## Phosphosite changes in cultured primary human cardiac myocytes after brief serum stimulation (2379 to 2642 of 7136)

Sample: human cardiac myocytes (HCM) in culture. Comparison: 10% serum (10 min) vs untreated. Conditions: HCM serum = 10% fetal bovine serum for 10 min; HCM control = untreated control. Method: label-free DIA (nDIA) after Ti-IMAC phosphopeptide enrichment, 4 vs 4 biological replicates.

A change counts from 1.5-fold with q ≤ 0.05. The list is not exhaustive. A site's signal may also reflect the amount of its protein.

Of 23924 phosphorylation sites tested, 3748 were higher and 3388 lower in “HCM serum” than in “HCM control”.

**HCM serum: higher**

| symbol | site | protein id | name | fold | replicates agreeing |
| --- | --- | --- | --- | --- | --- |
| TPCN1 | S795 | Q9ULQ1 | Two pore channel protein 1 | 5× | 4/4 |
| SETD1B | Y400 | Q9UPS6 | Histone-lysine N-methyltransferase SETD1B | 5× | 4/4 |
| PI4K2A | S9 | Q9BTU6 | Phosphatidylinositol 4-kinase type 2-alpha | 5× | 4/4 |
| CHEK1 | S280 | O14757 | Serine/threonine-protein kinase Chk1 | 4.9× | 4/4 |
| HUWE1 | S1368 | Q7Z6Z7 | E3 ubiquitin-protein ligase HUWE1 | 4.9× | 4/4 |
| ADCY9 | S1257 | O60503 | Adenylate cyclase type 9 | 4.9× | 4/4 |
| AP3D1 | S658 | O14617 | AP-3 complex subunit delta-1 | 4.9× | 4/4 |
| DNM1 | S822 | Q05193 | Dynamin-1 | 4.9× | 4/4 |
| UBAP1 | S253 | Q9NZ09 | Ubiquitin-associated protein 1 | 4.9× | 4/4 |
| NCK2 | Y271 | O43639 | Cytoplasmic protein NCK2 | 4.9× | 4/4 |
| PPFIA1 | S520 | Q13136 | Liprin-alpha-1 | 4.9× | 4/4 |
| PTPN21 | S820 | Q16825 | Tyrosine-protein phosphatase non-receptor type 21 | 4.9× | 4/4 |
| RIN1 | Y676 | Q13671 | Ras and Rab interactor 1 | 4.9× | 4/4 |
| ABHD16A | T32 | O95870 | Phosphatidylserine lipase ABHD16A | 4.9× | 4/4 |
| PRKD2 | S214 | Q9BZL6 | Serine/threonine-protein kinase D2 | 4.9× | 4/4 |
| MYH10 | S1952 | P35580 | Myosin-10 | 4.9× | 4/4 |
| CBLL1 | T294 | Q75N03 | E3 ubiquitin-protein ligase Hakai | 4.9× | 4/4 |
| CRYAB | T158 | P02511 | Alpha-crystallin B chain | 4.9× | 4/4 |
| FBLIM1 | T51 | Q8WUP2 | Filamin-binding LIM protein 1 | 4.9× | 4/4 |
| NIFK | S247 | Q9BYG3 | MKI67 FHA domain-interacting nucleolar phosphoprotein | 4.9× | 4/4 |
| ITPR1 | T955 | Q14643 | Inositol 1,4,5-trisphosphate-gated calcium channel ITPR1 | 4.9× | 4/4 |
| PREX1 | S1182 | Q8TCU6 | Phosphatidylinositol 3,4,5-trisphosphate-dependent Rac exchanger 1 protein | 4.9× | 4/4 |
| GAB1 | T312 | Q13480 | GRB2-associated-binding protein 1 | 4.9× | 4/4 |
| RBM15B | S562 | Q8NDT2 | Putative RNA-binding protein 15B | 4.9× | 4/4 |
| PKN2 | S615 | Q16513 | Serine/threonine-protein kinase N2 | 4.9× | 4/4 |
| FOXO3B | S97 | A0A2Z4LIS9 | Forkhead box protein O3B | 4.9× | 4/4 |
| NACA | S2049 | E9PAV3 | Nascent polypeptide-associated complex subunit alpha, muscle-specific form | 4.8× | 4/4 |
| TNRC6B | S1091 | Q9UPQ9 | Trinucleotide repeat-containing gene 6B protein | 4.8× | 4/4 |
| NFIX | Y383 | Q14938 | Nuclear factor 1 X-type | 4.8× | 4/4 |
| TNS2 | S294 | Q63HR2 | Tensin-2 | 4.8× | 4/4 |
| SPATS2 | S219 | Q86XZ4 | Spermatogenesis-associated serine-rich protein 2 | 4.8× | 4/4 |
| MPDZ | S790 | O75970 | Multiple PDZ domain protein | 4.8× | 4/4 |
| LATS1 | T17 | O95835 | Serine/threonine-protein kinase LATS1 | 4.8× | 4/4 |
| ARHGEF10 | T409 | O15013 | Rho guanine nucleotide exchange factor 10 | 4.8× | 4/4 |
| UBA5 | S45 | Q9GZZ9 | Ubiquitin-like modifier-activating enzyme 5 | 4.8× | 4/4 |
| FUNDC2 | S151 | Q9BWH2 | FUN14 domain-containing protein 2 | 4.8× | 4/4 |
| NCAM2 | S786 | O15394 | Neural cell adhesion molecule 2 | 4.8× | 4/4 |
| SLC12A4 | S51 | Q9UP95 | Solute carrier family 12 member 4 | 4.8× | 4/4 |
| ASXL2 | S637 | Q76L83 | Putative Polycomb group protein ASXL2 | 4.8× | 4/4 |
| EPS8 | T629 | Q12929 | Epidermal growth factor receptor kinase substrate 8 | 4.8× | 4/4 |
| SOS2 | S1315 | Q07890 | Son of sevenless homolog 2 | 4.8× | 4/4 |
| SPTBN1 | S1302 | Q01082 | Spectrin beta chain, non-erythrocytic 1 | 4.8× | 4/4 |
| AHNAK2 | T5513 | Q8IVF2 | Protein AHNAK2 | 4.8× | 4/4 |
| TAOK2 | S827 | Q9UL54 | Serine/threonine-protein kinase TAO2 | 4.8× | 4/4 |
| STRN4 | T377 | Q9NRL3 | Striatin-4 | 4.8× | 4/4 |
| ARHGAP29 | S1185 | Q52LW3 | Rho GTPase-activating protein 29 | 4.8× | 4/4 |
| DDX10 | S831 | Q13206 | Probable ATP-dependent RNA helicase DDX10 | 4.8× | 4/4 |
| ANKRD34A | S431 | Q69YU3 | Ankyrin repeat domain-containing protein 34A | 4.8× | 4/4 |
| HMGXB4 | S497 | Q9UGU5 | HMG domain-containing protein 4 | 4.8× | 4/4 |
| ANKHD1 | T2323 | Q8IWZ3 | Ankyrin repeat and KH domain-containing protein 1 | 4.8× | 4/4 |
| DOCK1 | T1825 | Q14185 | Dedicator of cytokinesis protein 1 | 4.8× | 4/4 |
| PTPN13 | S1516 | Q12923 | Tyrosine-protein phosphatase non-receptor type 13 | 4.8× | 4/4 |
| CDCA5 | T111 | Q96FF9 | Sororin | 4.8× | 4/4 |
| NUP50 | S221 | Q9UKX7 | Nuclear pore complex protein Nup50 | 4.8× | 4/4 |
| TOM1 | T164 | O60784 | Target of Myb1 membrane trafficking protein | 4.8× | 4/4 |
| CBLL1 | S290 | Q75N03 | E3 ubiquitin-protein ligase Hakai | 4.8× | 4/4 |
| ARHGEF7 | T603 | Q14155 | Rho guanine nucleotide exchange factor 7 | 4.8× | 4/4 |
| PEAK1 | S861 | Q9H792 | Inactive tyrosine-protein kinase PEAK1 | 4.8× | 4/4 |
| HOOK3 | S6 | Q86VS8 | Protein Hook homolog 3 | 4.7× | 4/4 |
| EFNB1 | S338 | P98172 | Ephrin-B1 | 4.7× | 4/4 |
| PAK1 | T423 | Q13153 | Serine/threonine-protein kinase PAK 1 | 4.7× | 4/4 |
| RPS6KA4 | S196 | O75676 | Ribosomal protein S6 kinase alpha-4 | 4.7× | 4/4 |
| SH3BP4 | S11 | Q9P0V3 | SH3 domain-binding protein 4 | 4.7× | 4/4 |
| KMT2A | T506 | Q03164 | Histone-lysine N-methyltransferase 2A | 4.7× | 4/4 |
| NES | S831 | P48681 | Nestin | 4.7× | 4/4 |
| PRKAR2A | S58 | P13861 | cAMP-dependent protein kinase type II-alpha regulatory subunit | 4.7× | 4/4 |
| AGFG1 | S162 | P52594 | Arf-GAP domain and FG repeat-containing protein 1 | 4.7× | 4/4 |
| IRAK1 | S131 | P51617 | Interleukin-1 receptor-associated kinase 1 | 4.7× | 4/4 |
| VPS28 | T8 | Q9UK41 | Vacuolar protein sorting-associated protein 28 homolog | 4.7× | 4/4 |
| APPL2 | S403 | Q8NEU8 | DCC-interacting protein 13-beta | 4.7× | 4/4 |
| YAF2 | S57 | Q8IY57 | YY1-associated factor 2 | 4.7× | 4/4 |
| LMCD1 | S22 | Q9NZU5 | LIM and cysteine-rich domains protein 1 | 4.7× | 4/4 |
| HECTD4 | S1075 | Q9Y4D8 | Probable E3 ubiquitin-protein ligase HECTD4 | 4.7× | 4/4 |
| TOR1AIP1 | T286 | Q5JTV8 | Torsin-1A-interacting protein 1 | 4.7× | 4/4 |
| PROSER3 | S356 | Q2NL68 | Proline and serine-rich protein 3 | 4.6× | 4/4 |
| UTP14A | S569 | Q9BVJ6 | U3 small nucleolar RNA-associated protein 14 homolog A | 4.6× | 4/4 |
| SUPT5H | Y802 | O00267 | Transcription elongation factor SPT5 | 4.6× | 4/4 |
| SH3BP4 | S271 | Q9P0V3 | SH3 domain-binding protein 4 | 4.6× | 4/4 |
| MED26 | S470 | O95402 | Mediator of RNA polymerase II transcription subunit 26 | 4.6× | 4/4 |
| AHNAK | S3426 | Q09666 | Neuroblast differentiation-associated protein AHNAK | 4.6× | 4/4 |
| CBL | S619 | P22681 | E3 ubiquitin-protein ligase CBL | 4.6× | 4/4 |
| PLIN3 | S93 | O60664 | Perilipin-3 | 4.6× | 4/4 |
| THRAP3 | S619 | Q9Y2W1 | Thyroid hormone receptor-associated protein 3 | 4.6× | 4/4 |
| CCDC6 | S351 | Q16204 | Coiled-coil domain-containing protein 6 | 4.6× | 4/4 |
| SYNPO2 | Y622 | Q9UMS6 | Synaptopodin-2 | 4.6× | 4/4 |
| NFIX | S466 | Q14938 | Nuclear factor 1 X-type | 4.6× | 4/4 |
| BICRA | T737 | Q9NZM4 | BRD4-interacting chromatin-remodeling complex-associated protein | 4.6× | 4/4 |
| COPB2 | T828 | P35606 | Coatomer subunit beta' | 4.6× | 4/4 |
| TRIP10 | S354 | Q15642 | Cdc42-interacting protein 4 | 4.6× | 4/4 |
| ITSN2 | S260 | Q9NZM3 | Intersectin-2 | 4.6× | 4/4 |
| ARHGAP31 | S462 | Q2M1Z3 | Rho GTPase-activating protein 31 | 4.6× | 4/4 |
| ZNF652 | S197 | Q9Y2D9 | Zinc finger protein 652 | 4.6× | 4/4 |
| MKI67 | S1451 | P46013 | Proliferation marker protein Ki-67 | 4.6× | 4/4 |
| LGALSL | S25 | Q3ZCW2 | Galectin-related protein | 4.6× | 4/4 |
| AHCTF1 | S1232 | Q8WYP5 | Protein ELYS | 4.6× | 4/4 |
| BLTP3B | T1367 | A0JNW5 | Bridge-like lipid transfer protein family member 3B | 4.6× | 4/4 |
| POM121 | S715 | Q96HA1 | Nuclear envelope pore membrane protein POM 121 | 4.5× | 4/4 |
| PALLD | S763 | Q8WX93 | Palladin | 4.5× | 4/4 |
| VPS9D1 | S328 | Q9Y2B5 | VPS9 domain-containing protein 1 | 4.5× | 4/4 |
| PTK2 | S840 | Q05397 | Focal adhesion kinase 1 | 4.5× | 4/4 |
| SNTB1 | S225 | Q13884 | Beta-1-syntrophin | 4.5× | 4/4 |
| EMSY | S1130 | Q7Z589 | BRCA2-interacting transcriptional repressor EMSY | 4.5× | 4/4 |
| METTL1 | S27 | Q9UBP6 | tRNA (guanine-N(7)-)-methyltransferase | 4.5× | 4/4 |
| INF2 | S1032 | Q27J81 | Inverted formin-2 | 4.5× | 4/4 |
| CORO2B | S418 | Q9UQ03 | Coronin-2B | 4.5× | 4/4 |
| RPS6KC1 | S560 | Q96S38 | Ribosomal protein S6 kinase delta-1 | 4.5× | 4/4 |
| TSC2 | S1254 | P49815 | Tuberin | 4.5× | 4/4 |
| NEDD4L | T318 | Q96PU5 | E3 ubiquitin-protein ligase NEDD4-like | 4.5× | 4/4 |
| BCORL1 | T597 | Q5H9F3 | BCL-6 corepressor-like protein 1 | 4.5× | 4/4 |
| NBEA | S2575 | Q8NFP9 | Neurobeachin | 4.5× | 4/4 |
| ABLIM1 | S367 | O14639 | Actin-binding LIM protein 1 | 4.5× | 4/4 |
| ARHGAP21 | S483 | Q5T5U3 | Rho GTPase-activating protein 21 | 4.4× | 4/4 |
| CDC42EP4 | S174 | Q9H3Q1 | Cdc42 effector protein 4 | 4.4× | 4/4 |
| RASGRP1 | T444 | O95267 | RAS guanyl-releasing protein 1 | 4.4× | 4/4 |
| CHAF1B | S458 | Q13112 | Chromatin assembly factor 1 subunit B | 4.4× | 4/4 |
| DLC1 | S598 | Q96QB1 | Rho GTPase-activating protein 7 | 4.4× | 4/4 |
| TJP1 | Y898 | Q07157 | Tight junction protein 1 | 4.4× | 4/4 |
| MDC1 | T1630 | Q14676 | Mediator of DNA damage checkpoint protein 1 | 4.4× | 4/4 |
| SYNJ1 | S1053 | O43426 | Synaptojanin-1 | 4.4× | 4/4 |
| PITPNM1 | S600 | O00562 | Membrane-associated phosphatidylinositol transfer protein 1 | 4.4× | 4/4 |
| ARHGAP21 | Y756 | Q5T5U3 | Rho GTPase-activating protein 21 | 4.4× | 4/4 |
| MPRIP | T295 | Q6WCQ1 | Myosin phosphatase Rho-interacting protein | 4.4× | 4/4 |
| TCEA1 | S81 | P23193 | Transcription elongation factor A protein 1 | 4.4× | 4/4 |
| MAP7D3 | S490 | Q8IWC1 | MAP7 domain-containing protein 3 | 4.4× | 4/4 |
| CASP4 | S16 | P49662 | Caspase-4 | 4.4× | 4/4 |
| TCP11L2 | S55 | Q8N4U5 | T-complex protein 11-like protein 2 | 4.4× | 4/4 |
| PICALM | S307 | Q13492 | Phosphatidylinositol-binding clathrin assembly protein | 4.4× | 4/4 |
| CRTC2 | S136 | Q53ET0 | CREB-regulated transcription coactivator 2 | 4.4× | 4/4 |
| CLNS1A | S195 | P54105 | Methylosome subunit pICln | 4.4× | 4/4 |
| DIP2A | S154 | Q14689 | Disco-interacting protein 2 homolog A | 4.4× | 4/4 |
| NEK9 | T333 | Q8TD19 | Serine/threonine-protein kinase Nek9 | 4.4× | 4/4 |
| AKAP1 | S107 | Q92667 | A-kinase anchor protein 1, mitochondrial | 4.4× | 4/4 |

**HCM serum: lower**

| symbol | residue | accession | name | fold | replicates agreeing |
| --- | --- | --- | --- | --- | --- |
| TMEM245 | S877 | Q9H330 | Transmembrane protein 245 | 4.2× | 4/4 |
| EIF4EBP2 | T46 | Q13542 | Eukaryotic translation initiation factor 4E-binding protein 2 | 4.2× | 4/4 |
| RAPGEF1 | S349 | Q13905 | Rap guanine nucleotide exchange factor 1 | 4.2× | 4/4 |
| NHSL3 | S620 | Q9P206 | NHS-like protein 3 | 4.2× | 4/4 |
| ABRAXAS2 | S159 | Q15018 | BRISC complex subunit Abraxas 2 | 4.2× | 4/4 |
| FOXK2 | S369 | Q01167 | Forkhead box protein K2 | 4.2× | 4/4 |
| MGRN1 | S515 | O60291 | E3 ubiquitin-protein ligase MGRN1 | 4.2× | 4/4 |
| RPS11 | S67 | P62280 | Small ribosomal subunit protein uS17 | 4.2× | 4/4 |
| EML3 | S893 | Q32P44 | Echinoderm microtubule-associated protein-like 3 | 4.2× | 4/4 |
| CHORDC1 | S110 | Q9UHD1 | Cysteine and histidine-rich domain-containing protein 1 | 4.2× | 4/4 |
| GATAD2A | S113 | Q86YP4 | Transcriptional repressor p66-alpha | 4.2× | 4/4 |
| NF1 | S882 | P21359 | Neurofibromin | 4.1× | 4/4 |
| ADGRA2 | S1334 | Q96PE1 | Adhesion G protein-coupled receptor A2 | 4.1× | 4/4 |
| RBM12 | S424 | Q9NTZ6 | RNA-binding protein 12 | 4.1× | 4/4 |
| EFS | S319 | O43281 | Embryonal Fyn-associated substrate | 4.1× | 4/4 |
| TNKS1BP1 | S1328 | Q9C0C2 | 182 kDa tankyrase-1-binding protein | 4.1× | 4/4 |
| EHBP1 | S428 | Q8NDI1 | EH domain-binding protein 1 | 4.1× | 4/4 |
| RRP1B | T728 | Q14684 | Ribosomal RNA processing protein 1 homolog B | 4.1× | 4/4 |
| PAICS | S276 | P22234 | Bifunctional phosphoribosylaminoimidazole carboxylase/phosphoribosylaminoimidazole succinocarboxamide synthetase | 4.1× | 4/4 |
| ABLIM1 | S458 | O14639 | Actin-binding LIM protein 1 | 4.1× | 4/4 |
| SHKBP1 | T693 | Q8TBC3 | SH3KBP1-binding protein 1 | 4.1× | 4/4 |
| ANKRD34A | Y364 | Q69YU3 | Ankyrin repeat domain-containing protein 34A | 4.1× | 4/4 |
| RBBP6 | S1619 | Q7Z6E9 | E3 ubiquitin-protein ligase RBBP6 | 4.1× | 4/4 |
| AP1M1 | T223 | Q9BXS5 | AP-1 complex subunit mu-1 | 4.1× | 4/4 |
| ZNF687 | S1191 | Q8N1G0 | Zinc finger protein 687 | 4.1× | 4/4 |
| SAMD9 | S156 | Q5K651 | Sterile alpha motif domain-containing protein 9 | 4.1× | 4/4 |
| MAPRE1 | S140 | Q15691 | Microtubule-associated protein RP/EB family member 1 | 4.1× | 4/4 |
| AHNAK | S5418 | Q09666 | Neuroblast differentiation-associated protein AHNAK | 4.1× | 4/4 |
| ZNF800 | S426 | Q2TB10 | Zinc finger protein 800 | 4.1× | 4/4 |
| PUM2 | S102 | Q8TB72 | Pumilio homolog 2 | 4.1× | 4/4 |
| ACTA2 | T68 | P62736 | Actin, aortic smooth muscle | 4.1× | 4/4 |
| DOK1 | S460 | Q99704 | Docking protein 1 | 4.1× | 4/4 |
| PEAR1 | S1009 | Q5VY43 | Platelet endothelial aggregation receptor 1 | 4.1× | 4/4 |
| FZD6 | S629 | O60353 | Frizzled-6 | 4.1× | 4/4 |
| DLG5 | T984 | Q8TDM6 | Disks large homolog 5 | 4.1× | 4/4 |
| MAP2K1 | T286 | Q02750 | Dual specificity mitogen-activated protein kinase kinase 1 | 4.1× | 4/4 |
| AKT1S1 | S88 | Q96B36 | Proline-rich AKT1 substrate 1 | 4.1× | 4/4 |
| TBKBP1 | Y462 | A7MCY6 | TANK-binding kinase 1-binding protein 1 | 4.1× | 4/4 |
| USP6NL | S659 | Q92738 | USP6 N-terminal-like protein | 4× | 4/4 |
| NRG1 | S435 | Q02297 | Pro-neuregulin-1, membrane-bound isoform | 4× | 4/4 |
| ASAP1 | T1054 | Q9ULH1 | Arf-GAP with SH3 domain, ANK repeat and PH domain-containing protein 1 | 4× | 4/4 |
| HPS5 | S534 | Q9UPZ3 | BLOC-2 complex member HPS5 | 4× | 4/4 |
| SPEG | S320 | Q15772 | Striated muscle preferentially expressed protein kinase | 4× | 4/4 |
| SHROOM3 | S1221 | Q8TF72 | Protein Shroom3 | 4× | 4/4 |
| PNP | T169 | P00491 | Purine nucleoside phosphorylase | 4× | 4/4 |
| ARHGEF40 | T371 | Q8TER5 | Rho guanine nucleotide exchange factor 40 | 4× | 4/4 |
| LARP1 | T526 | Q6PKG0 | La-related protein 1 | 4× | 4/4 |
| SEPTIN10 | S44 | Q9P0V9 | Septin-10 | 4× | 4/4 |
| TCF20 | S871 | Q9UGU0 | Transcription factor 20 | 4× | 4/4 |
| RASAL2 | T620 | Q9UJF2 | Ras GTPase-activating protein nGAP | 4× | 4/4 |
| EFS | S323 | O43281 | Embryonal Fyn-associated substrate | 4× | 4/4 |
| PKP4 | S512 | Q99569 | Plakophilin-4 | 4× | 4/4 |
| EZR | T533 | P15311 | Ezrin | 4× | 4/4 |
| SOCS6 | S72 | O14544 | Suppressor of cytokine signaling 6 | 4× | 4/4 |
| ARHGAP21 | T601 | Q5T5U3 | Rho GTPase-activating protein 21 | 4× | 4/4 |
| PITPNM2 | Y671 | Q9BZ72 | Membrane-associated phosphatidylinositol transfer protein 2 | 4× | 4/4 |
| HIC1 | S313 | Q14526 | Hypermethylated in cancer 1 protein | 4× | 4/4 |
| OXSR1 | T185 | O95747 | Serine/threonine-protein kinase OSR1 | 4× | 4/4 |
| PANX1 | S182 | Q96RD7 | Pannexin-1 | 4× | 4/4 |
| FRMD4A | S653 | Q9P2Q2 | FERM domain-containing protein 4A | 4× | 4/4 |
| FRMD4A | S657 | Q9P2Q2 | FERM domain-containing protein 4A | 4× | 4/4 |
| HLA-C | S353 | P10321 | HLA class I histocompatibility antigen, C alpha chain | 4× | 4/4 |
| MAP3K12 | S555 | Q12852 | Mitogen-activated protein kinase kinase kinase 12 | 4× | 4/4 |
| LUZP1 | T679 | Q86V48 | Leucine zipper protein 1 | 4× | 4/4 |
| CDC14A | S583 | Q9UNH5 | Dual specificity protein phosphatase CDC14A | 4× | 4/4 |
| AGAP1 | T303 | Q9UPQ3 | Arf-GAP with GTPase, ANK repeat and PH domain-containing protein 1 | 4× | 4/4 |
| TMBIM1 | S81 | Q969X1 | Protein lifeguard 3 | 3.9× | 4/4 |
| KIF14 | S12 | Q15058 | Kinesin-like protein KIF14 | 3.9× | 4/4 |
| COBLL1 | T662 | Q53SF7 | Cordon-bleu protein-like 1 | 3.9× | 4/4 |
| HPS5 | S432 | Q9UPZ3 | BLOC-2 complex member HPS5 | 3.9× | 4/4 |
| ZNF462 | S1747 | Q96JM2 | Zinc finger protein 462 | 3.9× | 4/4 |
| DIP2B | S178 | Q9P265 | Disco-interacting protein 2 homolog B | 3.9× | 4/4 |
| UBAP2 | S289 | Q5T6F2 | Ubiquitin-associated protein 2 | 3.9× | 4/4 |
| RAB11FIP5 | T438 | Q9BXF6 | Rab11 family-interacting protein 5 | 3.9× | 4/4 |
| CLINT1 | T294 | Q14677 | Clathrin interactor 1 | 3.9× | 4/4 |
| SHANK2 | S446 | Q9UPX8 | SH3 and multiple ankyrin repeat domains protein 2 | 3.9× | 4/4 |
| PPP2R2A | S167 | P63151 | Serine/threonine-protein phosphatase 2A 55 kDa regulatory subunit B alpha isoform | 3.9× | 4/4 |
| ZNF423 | S1160 | Q2M1K9 | Zinc finger protein 423 | 3.9× | 4/4 |
| ENKD1 | S217 | Q9H0I2 | Enkurin domain-containing protein 1 | 3.9× | 4/4 |
| PPP1R3D | S133 | O95685 | Protein phosphatase 1 regulatory subunit 3D | 3.9× | 4/4 |
| RRN3 | S640 | Q9NYV6 | RNA polymerase I-specific transcription initiation factor RRN3 | 3.9× | 4/4 |
| MIA3 | S1884 | Q5JRA6 | Transport and Golgi organization protein 1 homolog | 3.9× | 4/4 |
| ERBIN | T1116 | Q96RT1 | Erbin | 3.9× | 4/4 |
| ZFP36L2 | S259 | P47974 | mRNA decay activator protein ZFP36L2 | 3.9× | 4/4 |
| RGS10 | S41 | O43665 | Regulator of G-protein signaling 10 | 3.9× | 4/4 |
| SPEG | S2004 | Q15772 | Striated muscle preferentially expressed protein kinase | 3.9× | 4/4 |
| PLEKHG2 | S1168 | Q9H7P9 | Pleckstrin homology domain-containing family G member 2 | 3.9× | 4/4 |
| ARHGEF28 | Y1593 | Q8N1W1 | Rho guanine nucleotide exchange factor 28 | 3.9× | 4/4 |
| CDC42EP4 | S322 | Q9H3Q1 | Cdc42 effector protein 4 | 3.9× | 4/4 |
| TMEM51 | S182 | Q9NW97 | Transmembrane protein 51 | 3.9× | 4/4 |
| PARD3B | S710 | Q8TEW8 | Partitioning defective 3 homolog B | 3.9× | 4/4 |
| FMN2 | S499 | Q9NZ56 | Formin-2 | 3.9× | 4/4 |
| ZC3HC1 | S407 | Q86WB0 | Zinc finger C3HC-type protein 1 | 3.9× | 4/4 |
| CDC42BPA | S1710 | Q5VT25 | Serine/threonine-protein kinase MRCK alpha | 3.9× | 4/4 |
| TBC1D10A | S383 | Q9BXI6 | TBC1 domain family member 10A | 3.9× | 4/4 |
| CAMSAP2 | S1011 | Q08AD1 | Calmodulin-regulated spectrin-associated protein 2 | 3.9× | 4/4 |
| BIRC2 | Y153 | Q13490 | Baculoviral IAP repeat-containing protein 2 | 3.9× | 4/4 |
| ARHGEF17 | S914 | Q96PE2 | Rho guanine nucleotide exchange factor 17 | 3.9× | 4/4 |
| MAST4 | S1997 | O15021 | Microtubule-associated serine/threonine-protein kinase 4 | 3.9× | 4/4 |
| HK1 | T60 | P19367 | Hexokinase-1 | 3.9× | 4/4 |
| MAF1 | S68 | Q9H063 | Repressor of RNA polymerase III transcription MAF1 homolog | 3.9× | 4/4 |
| MARK2 | S390 | Q7KZI7 | Serine/threonine-protein kinase MARK2 | 3.9× | 4/4 |
| ARHGAP39 | S286 | Q9C0H5 | Rho GTPase-activating protein 39 | 3.9× | 4/4 |
| TMEM200A | S284 | Q86VY9 | Transmembrane protein 200A | 3.9× | 4/4 |
| AGPS | S589 | O00116 | Alkyldihydroxyacetonephosphate synthase, peroxisomal | 3.9× | 4/4 |
| PRR12 | S332 | Q9ULL5 | Proline-rich protein 12 | 3.8× | 4/4 |
| CHD3 | T1541 | Q12873 | Chromodomain-helicase-DNA-binding protein 3 | 3.8× | 4/4 |
| ITPKB | S174 and/or S176 | P27987 | Inositol-trisphosphate 3-kinase B | 3.8× | 4/4 |
| REV3L | S2171 | O60673 | DNA polymerase zeta catalytic subunit | 3.8× | 4/4 |
| ANK3 | T1642 | Q12955 | Ankyrin-3 | 3.8× | 4/4 |
| OSBPL1A | S45 | Q9BXW6 | Oxysterol-binding protein-related protein 1 | 3.8× | 4/4 |
| PURB | S6 | Q96QR8 | Transcriptional regulator protein Pur-beta | 3.8× | 4/4 |
| PURB | S8 | Q96QR8 | Transcriptional regulator protein Pur-beta | 3.8× | 4/4 |
| PRRX2 | S91 | Q99811 | Paired mesoderm homeobox protein 2 | 3.8× | 4/4 |
| FSD1 | S313 | Q9BTV5 | Fibronectin type III and SPRY domain-containing protein 1 | 3.8× | 4/4 |
| TP53BP1 | S280 | Q12888 | TP53-binding protein 1 | 3.8× | 4/4 |
| PCM1 | S600 | Q15154 | Pericentriolar material 1 protein | 3.8× | 4/4 |
| DENND4C | S1293 | Q5VZ89 | DENN domain-containing protein 4C | 3.8× | 4/4 |
| ITPKA | S20 | P23677 | Inositol-trisphosphate 3-kinase A | 3.8× | 4/4 |
| TGFB1I1 | S403 | O43294 | Transforming growth factor beta-1-induced transcript 1 protein | 3.8× | 4/4 |
| SH3PXD2A | S406 | Q5TCZ1 | SH3 and PX domain-containing protein 2A | 3.8× | 4/4 |
| HIVEP2 | S873 | P31629 | Transcription factor HIVEP2 | 3.8× | 4/4 |
| ADAM9 | Y769 | Q13443 | Disintegrin and metalloproteinase domain-containing protein 9 | 3.8× | 4/4 |
| FOXK1 | S468 | P85037 | Forkhead box protein K1 | 3.8× | 4/4 |
| PTBP1 | S156 | P26599 | Polypyrimidine tract-binding protein 1 | 3.8× | 4/4 |
| APBB1 | S699 | O00213 | Amyloid beta precursor protein binding family B member 1 | 3.8× | 4/4 |
| MICALL1 | S486 | Q8N3F8 | MICAL-like protein 1 | 3.8× | 4/4 |
| FOXC2 | S215 | Q99958 | Forkhead box protein C2 | 3.8× | 4/4 |
| FLNA | S481 | P21333 | Filamin-A | 3.7× | 4/4 |
| ITPRID2 | S704 | P28290 | Protein ITPRID2 | 3.7× | 4/4 |
| MAP1S | S731 | Q66K74 | Microtubule-associated protein 1S | 3.7× | 4/4 |
| MEF2D | S251 | Q14814 | Myocyte-specific enhancer factor 2D | 3.7× | 4/4 |